Title: protein ERGIC-53 (XP_020955529.1) in Sus scrofa

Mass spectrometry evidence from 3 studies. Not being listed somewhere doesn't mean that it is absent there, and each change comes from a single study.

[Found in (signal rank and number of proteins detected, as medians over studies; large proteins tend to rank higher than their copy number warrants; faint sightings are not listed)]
  mandibular alveolar bone  no. 230 of 400 (1 study)
  muscle satellite cells  no. 790 of 2700 (1 study)
  skeletal muscle (thigh)  no. 1000 of 1700 (1 study)
  skeletal muscle  no. 1400 of 2100 (1 study)